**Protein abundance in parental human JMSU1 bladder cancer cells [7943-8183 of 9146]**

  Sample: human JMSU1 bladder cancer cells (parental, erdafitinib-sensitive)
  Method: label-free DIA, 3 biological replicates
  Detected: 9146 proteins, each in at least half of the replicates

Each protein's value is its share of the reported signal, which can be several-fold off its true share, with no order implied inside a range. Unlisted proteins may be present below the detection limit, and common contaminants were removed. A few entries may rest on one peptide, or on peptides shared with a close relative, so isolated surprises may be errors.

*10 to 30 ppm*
  Lactosylceramide 4-alpha-galactosyltransferase (A4GALT)
  Beta-alanine-activating enzyme (AASDH)
  Actin-related protein 6 (ACTR6)
  Adhesion G protein-coupled receptor A3 (ADGRA3)
  APC membrane recruitment protein 1 (AMER1)
  Amphoterin-induced protein 3 (AMIGO3)
  Ankyrin repeat and LEM domain-containing protein 1 (ANKLE1)
  Amyloid protein-binding protein 2 (APPBP2)
  Rho GTPase-activating protein 24 (ARHGAP24)
  AT-rich interactive domain-containing protein 3B (ARID3B)
  PRA1 family protein 3 (ARL6IP5)
  Armadillo repeat-containing X-linked protein 3 (ARMCX3)
  Asporin (ASPN)
  Autophagy-related protein 101 (ATG101)
  Cysteine protease ATG4B (ATG4B)
  Small ribosomal subunit protein mS38 (AURKAIP1)
  Beta-1,4-galactosyltransferase 1 (B4GALT1)
  Beta-secretase 1 (BACE1)
  BBSome complex member BBS2 (BBS2)
  BET1 homolog (BET1)
  BCL2/adenovirus E1B 19 kDa protein-interacting protein 3-like (BNIP3L)
  BLOC-1-related complex subunit 8 (BORCS8)
  Breast cancer metastasis-suppressor 1 (BRMS1)
  BTB/POZ domain-containing protein 10 (BTBD10)
  Uncharacterized protein C8orf48 (C8orf48)
  Uncharacterized protein C8orf76 (C8orf76)
  UPF0598 protein C8orf82 (C8orf82)
  Caspase-1 (CASP1)
  Caveolin-2 (CAV2)
  Voltage-dependent calcium channel beta subunit-associated regulatory protein (CBARP)
  Coiled-coil domain-containing protein 28A (CCDC28A)
  Coiled-coil domain-containing protein 82 (CCDC82)
  Cell cycle progression protein 1 (CCPG1)
  Cyclin-dependent kinase 4 inhibitor D (CDKN2D)
  Phosphatidate cytidylyltransferase 2 (CDS2)
  CCAAT/enhancer-binding protein delta (CEBPD)
  Centromere protein O (CENPO)
  Ceramide synthase 5 (CERS5)
  Chondroadherin (CHAD)
  Coiled-coil-helix-coiled-coil-helix domain-containing protein 7 (CHCHD7)
  Calcium and integrin-binding protein 1 (CIB1)
  C-type lectin domain family 2 member B (CLEC2B)
  Dual specificity protein kinase CLK2 (CLK2)
  Cap-specific mRNA (nucleoside-2'-O-)-methyltransferase 2 (CMTR2)
  CCR4-NOT transcription complex subunit 4 (CNOT4)
  Coordinator of PRMT5 and differentiation stimulator (COPRS)
  Protoheme IX farnesyltransferase, mitochondrial (COX10)
  Carboxypeptidase E (CPE)
  Chondroitin sulfate N-acetylgalactosaminyltransferase 2 (CSGALNACT2)
  CST complex subunit CTC1 (CTC1)
  Cathepsin F (CTSF)
  Cell cycle regulator of non-homologous end joining (CYREN)
  Epithelial discoidin domain-containing receptor 1 (DDR1)
  Differentially expressed in FDCP 8 homolog (DEF8)
  Diacylglycerol O-acyltransferase 1 (DGAT1)
  Diacylglycerol kinase delta (DGKD)
  Dehydrogenase/reductase SDR family member 13 (DHRS13)
  Cyclin-D-binding Myb-like transcription factor 1 (DMTF1)
  DnaJ homolog subfamily A member 3, mitochondrial (DNAJA3)
  Dual specificity protein phosphatase 1 (DUSP1)
  Dual specificity tyrosine-phosphorylation-regulated kinase 2 (DYRK2)
  Receptor-binding cancer antigen expressed on SiSo cells (EBAG9)
  ETS-related transcription factor Elf-4 (ELF4)
  ER membrane protein complex subunit 9 (EMC9)
  Laforin (EPM2A)
  ETS translocation variant 3 (ETV3)
  Exophilin-5 (EXPH5)
  Protein FAM107B (FAM107B)
  Protein FAM110A (FAM110A)
  Protein FAM98C (FAM98C)
  Fanconi anemia group M protein (FANCM)
  Fibulin-1 (FBLN1)
  F-box/LRR-repeat protein 3 (FBXL3)
  Ferry endosomal RAB5 effector complex subunit 3 (FERRY3)
  Ribitol-5-phosphate transferase FKTN (FKTN)
  Guanidinoacetate N-methyltransferase (GAMT)
  Endothelial transcription factor GATA-2 (GATA2)
  Glutamine amidotransferase-like class 1 domain-containing protein 1 (GATD1)
  Geranylgeranyl pyrophosphate synthase (GGPS1)
  PDZ domain-containing protein GIPC2 (GIPC2)
  Guanine nucleotide-binding protein subunit beta-5 (GNB5)
  Golgi SNAP receptor complex member 2 (GOSR2)
  Glypican-2 (GPC2)
  Glutathione S-transferase A1 (GSTA1/GSTA2)
  GDNF-inducible zinc finger protein 1 (GZF1)
  Hypoxia-inducible factor 1-alpha (HIF1A)
  Hexokinase HKDC1 (HKDC1)
  HLA class II histocompatibility antigen, DRB1 beta chain (HLA-DRB1)
  Homeobox protein Hox-D10 (HOXD10)
  Heat shock factor-binding protein 1 (HSBP1)
  3 beta-hydroxysteroid dehydrogenase type 7 (HSD3B7)
  Heat shock-related 70 kDa protein 2 (HSPA2)
  DNA-binding protein inhibitor ID-1 (ID1)
  Intermediate filament family orphan 2 (IFFO2)
  Intraflagellar transport protein 20 homolog (IFT20)
  Intraflagellar transport protein 46 homolog (IFT46)
  Interleukin-27 receptor subunit alpha (IL27RA)
  INO80 complex subunit E (INO80E)
  Insulin-induced gene 2 protein (INSIG2)
  IQ motif and SEC7 domain-containing protein 2 (IQSEC2)
  Interleukin-1 receptor-associated kinase-like 2 (IRAK2)
  Isochorismatase domain-containing protein 2 (ISOC2)
  Jun dimerization protein 2 (JDP2)
  Potassium voltage-gated channel subfamily KQT member 5 (KCNQ5)
  BTB/POZ domain-containing adapter for CUL3-mediated RhoA degradation protein 1 (KCTD13)
  Uncharacterized protein KIAA0232 (KIAA0232)
  Krueppel-like factor 10 (KLF10)
  Kelch domain-containing protein 2 (KLHDC2)
  Protein KRBA1 (KRBA1)
  La-related protein 6 (LARP6)
  LHFPL tetraspan subfamily member 2 protein (LHFPL2)
  Lipoyl synthase, mitochondrial (LIAS)
  LIM domain kinase 2 (LIMK2)
  Protein lin-52 homolog (LIN52)
  LIM domain transcription factor LMO4 (LMO4)
  Ligand of Numb protein X 2 (LNX2)
  Epididymis-specific alpha-mannosidase (MAN2B2)
  Protein MANBAL (MANBAL)
  Mitogen-activated protein kinase 6 (MAPK6)
  Metallo-beta-lactamase domain-containing protein 1 (MBLAC1)
  Mediator of RNA polymerase II transcription subunit 19 (MED19)
  Probable methyltransferase-like protein 25 (METTL25)
  Calcium uptake protein 3, mitochondrial (MICU3)
  E3 ubiquitin-protein ligase makorin-2 (MKRN2)
  Myeloid leukemia factor 1 (MLF1)
  Protein AF1q (MLLT11)
  55 kDa erythrocyte membrane protein (MPP1)
  Myb/SANT-like DNA-binding domain-containing protein 3 (MSANTD3)
  Phosphatidylinositol-3,5-bisphosphate 3-phosphatase MTMR4 (MTMR4)
  Unconventional myosin-Vb (MYO5B)
  Myocardial zonula adherens protein (MYZAP)
  Alpha-N-acetylglucosaminidase (NAGLU)
  NADH dehydrogenase (ubiquinone) complex I, assembly factor 6 (NDUFAF6)
  E3 ubiquitin-protein ligase NEURL1B (NEURL1B)
  Protein NipSnap homolog 3B (NIPSNAP3B)
  Homeobox protein Nkx-6.1 (NKX6-1)
  NACHT, LRR and PYD domains-containing protein 10 (NLRP10)
  Nucleoside diphosphate kinase, mitochondrial (NME4)
  Nucleoside diphosphate kinase 6 (NME6)
  H/ACA ribonucleoprotein complex subunit 3 (NOP10)
  Oxidative stress-responsive serine-rich protein 1 (OSER1)
  OTU domain-containing protein 5 (OTUD5)
  Membrane progestin receptor alpha (PAQR7)
  Poly(rC)-binding protein 3 (PCBP3)
  ProSAAS (PCSK1N)
  Peroxisomal trans-2-enoyl-CoA reductase (PECR)
  Period circadian protein homolog 1 (PER1)
  Sesquipedalian-1 (PHETA1)
  PHD finger protein 21A (PHF21A)
  E3 SUMO-protein ligase PIAS1 (PIAS1)
  ATP-dependent DNA helicase PIF1 (PIF1)
  Pituitary homeobox 2 (PITX2)
  Tissue-type plasminogen activator (PLAT)
  Pleckstrin homology domain-containing family M member 1 (PLEKHM1)
  Serine/threonine-protein kinase PLK2 (PLK2)
  POC1 centriolar protein homolog A (POC1A)
  DNA polymerase subunit gamma-2 (POLG2)
  DNA-directed RNA polymerase II subunit RPB4 (POLR2D)
  Ribonuclease P protein subunit p20 (POP7)
  Protein phosphatase 1 regulatory subunit 15B (PPP1R15B)
  Poliovirus receptor (PVR)
  2-phosphoxylose phosphatase 1 (PXYLP1)
  Ras-associating and dilute domain-containing protein (RADIL)
  Calcipressin-3 (RCAN3)
  RCC1 and BTB domain-containing protein 1 (RCBTB1)
  Transcription factor RelB (RELB)
  RNA exonuclease 5 (REXO5)
  E3 ubiquitin-protein ligase rififylin (RFFL)
  Regulator of G-protein signaling 19 (RGS19)
  Receptor-interacting serine/threonine-protein kinase 2 (RIPK2)
  RNA ligase 1 (RLIG1)
  E3 ubiquitin-protein ligase RNF113A (RNF113A)
  Inactive tyrosine-protein kinase transmembrane receptor ROR1 (ROR1)
  GTP-binding protein RAD (RRAD)
  Histone deacetylase complex subunit SAP18 (SAP18)
  Sodium channel and clathrin linker 1 (SCLT1)
  Epimerase family protein SDR39U1 (SDR39U1)
  Signal peptidase complex catalytic subunit SEC11C (SEC11C)
  Sentrin-specific protease 2 (SENP2)
  Secreted frizzled-related protein 1 (SFRP1)
  SH3 and multiple ankyrin repeat domains protein 2 (SHANK2)
  Shieldin complex subunit 2 (SHLD2)
  Sialate O-acetylesterase (SIAE)
  Suppressor of IKBKE 1 (SIKE1)
  NAD-dependent protein deacetylase sirtuin-3, mitochondrial (SIRT3)
  Mitochondrial glutathione transporter SLC25A39 (SLC25A39)
  Zinc transporter 6 (SLC30A6)
  UDP-galactose translocator (SLC35A2)
  Solute carrier family 66 member 3 (SLC66A3)
  Solute carrier organic anion transporter family member 3A1 (SLCO3A1)
  Slit homolog 3 protein (SLIT3)
  Single-strand selective monofunctional uracil DNA glycosylase (SMUG1)
  Synaptosomal-associated protein 47 (SNAP47)
  Transcription factor SOX-12 (SOX12)
  Transcription factor SOX-9 (SOX9)
  Speriolin-like protein (SPATC1L)
  SPRY domain-containing SOCS box protein 3 (SPSB3)
  STARD3 N-terminal-like protein (STARD3NL)
  Stanniocalcin-1 (STC1)
  Syntaxin-16 (STX16)
  DNA repair protein SWI5 homolog (SWI5)
  Synaptotagmin-1 (SYT1)
  KICSTOR complex protein SZT2 (SZT2)
  Tumor-associated calcium signal transducer 2 (TACSTD2)
  TATA box-binding protein-associated factor RNA polymerase I subunit A (TAF1A)
  Phosphatidate cytidylyltransferase, mitochondrial (TAMM41)
  TBCC domain-containing protein 1 (TBCCD1)
  Tubulin epsilon and delta complex protein 2 (TEDC2)
  Transcription factor Dp-2 (TFDP2)
  Transmembrane protein 106C (TMEM106C)
  Transmembrane protein 222 (TMEM222)
  Transmembrane protein 41B (TMEM41B)
  Transmembrane protein 45A (TMEM45A)
  Protein O-mannosyl-transferase TMTC4 (TMTC4)
  Tumor necrosis factor receptor superfamily member 10B (TNFRSF10B)
  Toll-interacting protein (TOLLIP)
  Mitochondrial import receptor subunit TOM40B (TOMM40L)
  TNF receptor-associated factor 5 (TRAF5)
  Trafficking protein particle complex subunit 14 (TRAPPC14)
  Tripartite motif-containing protein 16 (TRIM16)
  E3 ubiquitin-protein ligase TRIM37 (TRIM37)
  Tubulin polyglutamylase TTLL7 (TTLL7)
  Peroxisomal leader peptide-processing protease (TYSND1)
  Ubiquinol-cytochrome c reductase complex assembly factor 4 (UQCC4)
  Ubiquinol-cytochrome c reductase complex assembly factor 5 (UQCC5)
  Serine/threonine-protein kinase VRK3 (VRK3)
  Actin-binding protein WASF3 (WASF3)
  WW domain binding protein 1-like (WBP1L)
  Endoribonuclease YbeY (YBEY)
  Protein YIPF1 (YIPF1)
  Transcription factor YY2 (YY2)
  Zinc finger BED domain-containing protein 6 (ZBED6)
  Zinc finger and BTB domain-containing protein 8A (ZBTB8A)
  Zinc finger protein 121 (ZNF121)
  Zinc finger protein 184 (ZNF184)
  Zinc finger protein 3 (ZNF3)
  Zinc finger protein 324A (ZNF324)
  Zinc finger protein 488 (ZNF488)
  Zinc finger protein 526 (ZNF526)
  Zinc finger protein 865 (ZNF865)
  Zinc finger SWIM domain-containing protein 6 (ZSWIM6)